RAD51, DNA repair protein RAD51 homolog 1, Homo sapiens [Q06609]

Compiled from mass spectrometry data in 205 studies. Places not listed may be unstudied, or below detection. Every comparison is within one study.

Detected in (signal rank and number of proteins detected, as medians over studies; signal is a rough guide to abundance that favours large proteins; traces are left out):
prostate cancer organoids: #1800 of 7100 (1 study)
Ramos cells: #1800 of 6700 (2 studies, 680 to 3000)
SKOV3-IP1 cells: #2400 of 6300 (1 study)
RPTEC/TERT1 cells: #1900 of 4000 (1 study)
MD55A3 cells: #3000 of 7700 (1 study)
OCI-AML3 cells: #1800 of 2900 (1 study)
gastric cancer cell lines: #3000 of 7500 (1 study)
trophectoderm-like cells: #3300 of 8600 (1 study)
Hs 578T cells: #2700 of 5500 (1 study)
SK-OV-3 cells: #2500 of 4800 (1 study)
LS1034 cells: #3300 of 7900 (1 study)
SUP-T1 cells: #2100 of 3100 (1 study)
umbilical vein endothelial cells: #3300 of 6700 (1 study)
keratinocytes: #2600 of 4200 (1 study)
TIG-3 cells: #3300 of 6700 (1 study)
H9 embryonic stem cells: #2800 of 4600 (1 study)
lymphoma cell lines: #4000 of 9100 (1 study)
MDA-MB-231 cells: #3200 of 5700 (5 studies, 2000 to 6200)
K562 cells: #3300 of 6100 (13 studies, middle half 2400 to 4300)
1321N1 cells: #4400 of 11000 (1 study)
HAP1 cells: #3600 of 7100 (9 studies, middle half 3200 to 4300)
OE33 cells: #3200 of 5500 (1 study)
SK-N-BE(2) cells: #3200 of 5600 (1 study)
embryonic stem cells: #3900 of 8000 (2 studies, 2100 to 5700)
KM12SM cells: #3600 of 6700 (1 study)
SK-N-BE(2) cells (Homo sapiens with Human alphaherpesvirus 3): #3300 of 5600 (1 study)
HEK293T cells: #3800 of 7200 (12 studies, middle half 3000 to 5100)
JeKo-1 cells: #3300 of 5500 (1 study)
U1 cells (Homo sapiens with Human immunodeficiency virus 1): #3600 of 6400 (1 study)
cultured breast cell line: #3800 of 6900 (1 study)
A375 cells: #4100 of 8000 (5 studies, 1600 to 4400)
K029A cells: #3700 of 6600 (1 study)
A549-ACE2 cells (Homo sapiens with Severe acute respiratory syndrome-related coronavirus): #3200 of 4800 (1 study)
HCT116 cells: #4000 of 7600 (8 studies, middle half 3300 to 4600)
LX-2 cells: #3900 of 7300 (2 studies, 2900 to 5000)
Caco-2 cells: #4000 of 7400 (1 study)
SH-SY5Y cells: #4200 of 8000 (6 studies, 3100 to 5500)
H1299 cells: #3600 of 5900 (2 studies, 2000 to 5200)
Caco-2 cells (Homo sapiens with Severe acute respiratory syndrome coronavirus 2): #4100 of 7400 (1 study)
MIA PaCa-2 cells: #4400 of 8600 (1 study)
U937 cells: #3600 of 5800 (5 studies, 1900 to 4100)
HUVEC-CS cells: #3700 of 5900 (1 study)
U2OS cells: #4200 of 7800 (6 studies, 3600 to 7000)
SUM159PT cells: #3600 of 5500 (1 study)
induced pluripotent stem cells: #4300 of 7900 (9 studies, middle half 4100 to 4700)
SW480 cells: #4300 of 7900 (5 studies, 2900 to 4800)
SW620 cells: #4100 of 7300 (2 studies, 3300 to 5000)
embryoid bodies: #4700 of 9500 (1 study)
LM2 cells: #4200 of 7400 (1 study)
HMC3 cells: #4400 of 8100 (2 studies, 4100 to 4700)
OV81.2 cells: #4200 of 7200 (1 study)
MCF7 cells: #4300 of 7600 (4 studies, 3200 to 5200)
HaCaT cells: #4700 of 9000 (2 studies, 3200 to 6200)
HL-60 cells: #3700 of 5500 (2 studies)
NALM-6 cells: #4500 of 8100 (1 study)
PANC-1 cells: #4400 of 7800 (1 study)
OECM-1 cells: #4100 of 6700 (1 study)
Ewing sarcoma cells: #4300 of 7300 (1 study)
QBI-293 cells: #4200 of 7000 (1 study)
bone marrow mesenchymal stromal cells: #3900 of 5800 (1 study)
T-ALL cells: #4500 of 7500 (1 study)
SNU-C5 cells (Homo sapiens with Escherichia coli): #5000 of 9100 (1 study)
Jurkat cells: #4500 of 7200 (8 studies, middle half 3400 to 4800)
PLB-985 cells: #4000 of 5900 (1 study)
Calu-3 cells (Homo sapiens with Severe acute respiratory syndrome coronavirus 2): #4500 of 7400 (1 study)
HEK293 cells: #4600 of 7700 (15 studies, middle half 2500 to 5000)
synovial fibroblasts: #4100 of 6000 (1 study)
Calu-3 cells: #4600 of 7400 (1 study)
MV4-11 cells: #4400 of 6900 (2 studies, 2500 to 6400)
KM12C cells: #4400 of 6800 (1 study)
IMR-90 cells: #4600 of 7500 (1 study)
SNU-C5 cells: #4800 of 8000 (1 study)
LS180 cells: #5600 of 11000 (1 study)
placenta barrier model: #4600 of 7200 (1 study)
THP-1 cells: #4400 of 6400 (1 study)
MAST109 cells: #5100 of 8700 (1 study)
HepG2 cells: #4800 of 7700 (3 studies, 2800 to 4900)
prostate cancer cells: #5400 of 9600 (1 study)
RKO cells: #4400 of 6300 (2 studies, 3700 to 5100)
Huh7 cells: #5700 of 10000 (2 studies, 5400 to 5900)
TEX cells: #4600 of 6800 (1 study)
HEK293 Flp-In cells: #5300 of 8400 (1 study)
MFM223 and MDA-MB-231 cells: #4800 of 6900 (1 study)
D283 Med cells: #5700 of 9600 (1 study)
WM239A cells: #5000 of 7200 (1 study)
Mast97 cells: #5500 of 8700 (1 study)
RC-K8 cells: #5200 of 7800 (1 study)
Flp-In 293 cells: #5100 of 7700 (1 study)
DLD-1 cells: #5300 of 8100 (2 studies, 4500 to 6200)
OCI-Ly1 cells: #5300 of 7900 (1 study)
T-REx-293 cells: #5600 of 8900 (1 study)
A549 cells: #5000 of 7200 (2 studies, 4500 to 5600)
cancer cell lines: #5100 of 7300 (1 study)
cultured cancer cells: #5500 of 8300 (1 study)
HT-29 cells: #5500 of 8300 (4 studies, 3700 to 6300)
foreskin fibroblasts: #5700 of 8800 (1 study)
Flp-In T-REx 293 cells: #5600 of 8300 (1 study)
MDA-MB-468 cells: #6500 of 11000 (1 study)
OPM-2 cells: #5700 of 8100 (1 study)
iPSC-derived cardiomyocytes: #6600 of 11000 (1 study)
SK-MEL-28 cells: #6700 of 11000 (1 study)

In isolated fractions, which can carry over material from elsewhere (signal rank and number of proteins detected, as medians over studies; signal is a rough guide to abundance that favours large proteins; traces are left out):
MDA-MB-231 cells, nucleus: #630 of 4600 (1 study)
SU-DHL-5 cells, chromatin: #590 of 3400 (1 study)

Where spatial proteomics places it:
cytosol, including cytoskeleton: HCC827 cells, NCI-H322 cells, U251 cells
nucleus: HEK293 cells

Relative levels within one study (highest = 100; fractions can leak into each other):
RPMI-7951 cells 100, A375 cells 54, SK-MEL-3 cells 51, G-361 cells 44, down to SK-MEL-1 cells 39
fractions of neural stem cells: cytosol 100, whole 93, nucleus 47

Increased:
EBV infection (2 days) vs uninfected, in primary B cells isolated from human peripheral blood and cultured: 2.1x (n=3)
EBV infection (4 days) vs uninfected, in primary B cells isolated from human peripheral blood and cultured: 9.3x (n=3)
EBV infection (7 days) vs uninfected, in primary B cells isolated from human peripheral blood and cultured: 8.9x (n=3)
EBV infection (14 days) vs uninfected, in primary B cells isolated from human peripheral blood and cultured: 6.8x (n=3)
EBV infection (28 days) vs uninfected, in primary B cells isolated from human peripheral blood and cultured: 5.3x (n=3)
BRG1 knockout after 8 months vs early time point, in human HCT116 colorectal cancer cells: 1.4x (n=2)
iPSC 201B7 vs parental dermal fibroblasts, in human induced pluripotent stem cells 201B7 vs human dermal fibroblasts HDF1388 in culture: quantified only in iPSC (n=3)
passage 0 vs day 17 of differentiation, in human induced pluripotent stem cells differentiated into keratinocytes in culture: 1.5x (n=5)
pitavastatin plus GGPP vs pitavastatin alone, in BRAF-inhibitor resistant cells, in human K029A melanoma cells: 1.6x (n=3)
squamous cell carcinoma vs adenocarcinoma, in early-stage non-small cell lung cancer tumours: 1.5x (n=32)
large cell carcinoma vs adenocarcinoma, in early-stage non-small cell lung cancer tumours: 1.3x (n=22)
large cell neuroendocrine carcinoma vs adenocarcinoma, in early-stage non-small cell lung cancer tumours: 1.5x (n=10)
500 nM brequinar (7 days) vs DMSO, in human PaTu-8902 pancreatic cancer cells: 1.4x (n=3)
5 uM brequinar (7 days) vs DMSO, in human PaTu-8902 pancreatic cancer cells: 1.3x (n=3)
STAU1 knockdown vs control, in human RD embryonal rhabdomyosarcoma cells: quantified only in STAU1 knockdown (n=3)
temozolomide for 21 days vs untreated, in human U251 glioblastoma cells under continuous temozolomide treatment: 1.5x (n=5)

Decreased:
vemurafenib (24 h) vs untreated, in human A375 melanoma cells: 2.1x (n=3)
gefitinib (48 h) vs untreated, both with BCL6 siRNA, in human A431 epidermoid carcinoma cells: 1.3x (n=3)
doxycycline-induced EWSR1-FLI1 knockdown vs untreated, in human A673 Ewing sarcoma cells with doxycycline-inducible EWSR1-FLI1 shRNA: 2x (n=3)
cortical organoids (IDMA medium) vs undifferentiated iPSCs, in 10-week cortical organoids differentiated from human induced pluripotent stem cells vs human induced pluripotent stem cells (UCLiOO017-A-1 line): quantified only in iPSC (n=3)
covalent PIN1 inhibitor CL41 vs DMSO, in cultured human cells: 1.3x (n=2)
Torin plus ATR inhibitor vs Torin alone, in cultured human cells (FamB set): 1.3x (n=4)
FBL knockdown vs scrambled control, 96 h, in cultured human cells: 1.5x (n=3)
14 days of differentiation (PBS) vs undifferentiated, in human neural stem cells differentiated in culture for 14 days vs human neural stem cells in culture: quantified only in undifferentiated (n=3)
GC7 vs untreated, in human DU145 prostate cancer cells: 1.8x (n=3)
embryoid body differentiation vs undifferentiated stem cells, in embryoid bodies differentiated from human H9 embryonic stem cells vs human H9 embryonic stem cells: 1.6x (n=3)
embryoid body differentiation vs undifferentiated stem cells, in embryoid bodies differentiated from human HS980 embryonic stem cells vs human HS980 embryonic stem cells: 1.5x (n=3)
orthochromatic stage vs polychromatophilic stage, in FACS-sorted erythroid cells from in vitro differentiation of human CD34+ hematopoietic stem and progenitor cells: 3.5x (n=4)
gefitinib-resistant HCC827/GR vs parental HCC827, in human HCC827 lung adenocarcinoma cells: quantified only in HCC827 parental (n=3)
doxycycline-induced AFG3L2 E408Q vs uninduced (DMSO), in human HEK cells with inducible His-tagged AFG3L2: 2.2x (n=5)
doxycycline-induced SPG7 E409Q vs uninduced (DMSO), in human HEK cells with inducible His-tagged SPG7: 1.6x (n=5)
diclofenac vs DMSO vehicle, in human HepG2 hepatoma cells: 1.5x (n=3)
narciclasine (24 h) vs DMSO, in human HMC3 microglial cells: 2.2x (n=3)
Torin2 (24 h) vs DMSO, in human HMC3 microglial cells: 2.5x (n=3)
PHD2 and GSTP1 double knockout vs control, in human HT29 colorectal cancer cells: 2.3x (n=3)
replicative senescent vs proliferative, in NP-40-insoluble fraction of human IMR90 lung fibroblasts: quantified only in Proliferative (n=4)
Inflachromene (5 days) vs untreated, in proliferative early-passage human IMR90 lung fibroblasts: quantified only in untreated (n=3)
DMAG-17 (3 days) vs untreated, in proliferative early-passage human IMR90 lung fibroblasts: quantified only in untreated (n=3)
hydrogen peroxide (2 h, lysed 24 h later) vs untreated, in proliferative early-passage human IMR90 lung fibroblasts: 2.1x (n=3)
replicative senescent vs proliferative cells, in human IMR90 lung fibroblasts: 1.7x (n=4)
replicative senescence vs proliferative cells, in human IMR90 lung fibroblasts: 1.9x (n=4)
replicative senescence vs proliferative, in human IMR90 lung fibroblasts: 1.6x (n=4)
replicative senescence vs proliferative, both treated with 8 uM Bortezomib for 4 h, in human IMR90 lung fibroblasts: 1.6x (n=4)
day 7 of neuronal induction vs undifferentiated iPSCs, in human iPSC-derived cells carrying doxycycline-inducible NGN2, cultured feeder-free: quantified only in iPSC (n=3)
day 17 of differentiation vs day 0, in human induced pluripotent stem cells differentiated into keratinocytes in culture: 5x (n=5)
day 3 of neuronal differentiation vs undifferentiated iPSCs, in human KOLF2.1J iPSCs differentiated into neurons in culture: 2.6x (n=5)
day 7 of neuronal differentiation vs undifferentiated iPSCs, in human KOLF2.1J iPSCs differentiated into neurons in culture: 11x (n=5)
day 10 of neuronal differentiation vs undifferentiated iPSCs, in human KOLF2.1J iPSCs differentiated into neurons in culture: quantified only in day 0 (n=5)
day 14 of neuronal differentiation vs undifferentiated iPSCs, in human KOLF2.1J iPSCs differentiated into neurons in culture: quantified only in day 0 (n=5)
day 21 of neuronal differentiation vs undifferentiated iPSCs, in human KOLF2.1J iPSCs differentiated into neurons in culture: quantified only in day 0 (n=5)
day 4 of differentiation vs day 0 iPSCs, in human Ff-I01 iPSCs differentiated into hepatocyte-like cells in 2D culture: 3.7x (n=2)
day 7 of differentiation vs day 0 iPSCs, in human Ff-I01 iPSCs differentiated into hepatocyte-like cells in 2D culture: 2.6x (n=3)
day 9 of differentiation vs day 0 iPSCs, in human Ff-I01 iPSCs differentiated into hepatocyte-like cells in 2D culture: 2.6x (n=3)
day 11 of differentiation vs day 0 iPSCs, in human Ff-I01 iPSCs differentiated into hepatocyte-like cells in 2D culture: 4.4x (n=3); this study has 3 more such comparisons
CTL019 CAR-T cells (3 days) vs no CAR-T cells, non-targeting control, in human JeKo-1 mantle cell lymphoma cells with CRISPR activation: 2.1x (n=3)
pitavastatin (24 h) vs DMSO, in BRAF-inhibitor resistant cells, in human K029A melanoma cells: 1.6x (n=3)
10 nM R1881 vs ethanol vehicle, in human LNCaP cells grown in charcoal-stripped serum medium: quantified only in vehicle (n=3)
tamoxifen-resistant (TAMR) vs parental, both serum-starved and unstimulated, in human MCF7 breast cancer cells: 2x (n=3)
IFNγ (250 U/ml, 48 h) vs untreated, in human MD55A3 melanoma cells: quantified only in Untreated (n=2)
palbociclib (7 days) vs DMSO, in serum-containing medium, in human MDA-MB-231 breast cancer cells: 2.1x (n=2)
palbociclib (7 days) vs DMSO, serum-free medium for the last 24 h, in human MDA-MB-231 breast cancer cells: 2x (n=3)
WEHI-092 (10 µM, 24 h) vs DMSO, in human MDA-MB-231 breast cancer cells: 1.6x (n=4)
WEHI-092 (6 h) vs DMSO, in human MDA-MB-231 breast cancer cells: 2x (n=5)
radioresistant vs parental (radiosensitive), in human MDA-MB-231 triple-negative breast cancer cells: 2.4x (n=3)
palbociclib (24 h) vs DMSO, in human MM.1S multiple myeloma cells: 1.9x (n=2)
IFN-γ (48 h) vs no IFN-γ, both with PTP4A1 siRNA, in human NCI-H1944 lung adenocarcinoma cells: 1.6x (n=3)
compound T (48 h) vs DMSO, in human NCI-H660 cells: quantified only in H660 DMSO (n=3)
DOT1L inhibitor plus EZH2 inhibitor vs DMSO, in human OCI-Ly18 diffuse large B cell lymphoma cells: 1.6x (n=4)
RMC-7977 (24 h) vs DMSO, in human PANC-1 pancreatic cancer cells: 1.9x (n=3)
RMC-7977 (168 h) vs DMSO, in human PANC-1 pancreatic cancer cells: 1.7x (n=3)
5 uM brequinar (24 h) vs DMSO, in human PaTu-8988T pancreatic cancer cells: 1.6x (n=3)
β-boswellic acid (50 µM, 48 h) vs untreated, in human PC-3 prostate cancer cells: 2.3x (n=3)
doxycycline-induced EWSR1-FLI1 knockdown vs untreated, in human RD-ES Ewing sarcoma cells with doxycycline-inducible EWSR1-FLI1 shRNA: 2.7x (n=3)
FT671 vs DMSO, undifferentiated, in human SH-SY5Y neuroblastoma cells: 2.5x (n=3)
500 nM decitabine vs untreated, in human SKOV3-IP1 ovarian cancer cells: 2.9x (n=3)
hypoxia vs normoxia, both at pH 6.4, in human SW1222 colorectal cancer cells: 3.5x (n=3)
acidic pH 6.4 vs pH 7.4, both in hypoxia, in human SW1222 colorectal cancer cells: 2.9x (n=3)
SW620 vs SW480 cells, in human SW620 colorectal adenocarcinoma cells vs human SW480 colorectal adenocarcinoma cells: 1.6x (n=3)
40 nM bis-HTE-dd-cGAMP for 18 h vs untreated, in human THP-1 monocytic cells: 1.8x (n=4)
2% DMSO vs N2B27 medium without DMSO, in human naive pluripotent stem cells differentiated in 2D culture toward trophectoderm: 1.9x

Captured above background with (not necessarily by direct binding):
TurboID-TRIM52 pull-down vs TurboID-EGFP pull-down, both with epoxomicin, in streptavidin pull-downs of biotinylated proteins from human RKO cells expressing TurboID-TRIM52 vs streptavidin pull-downs of biotinylated proteins from human RKO cells expressing TurboID-EGFP: quantified only in TRIM52 epoxomicin (n=3)

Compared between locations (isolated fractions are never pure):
nucleus vs cytoplasm in mock-infected cells, in Homo sapiens cultured cells: 7x higher (n=4)
foreskin fibroblasts vs HS980 embryonic stem cells, in Homo sapiens: 1.6x lower (n=3)
immortalized HCMEC/D3 cells vs primary HBMVEC, in Homo sapiens: 1.7x higher (n=3)
HepG2 cells vs PH5CH hepatocytes, in Homo sapiens: 3.2x lower (n=3)
HT-29 cells vs iPSCs, in Homo sapiens: 1.4x higher (n=3)
nucleus vs whole cell input, in human neural stem cells: 2x lower (n=4)
nucleus vs cytosol, in human neural stem cells: 2.1x lower (n=4)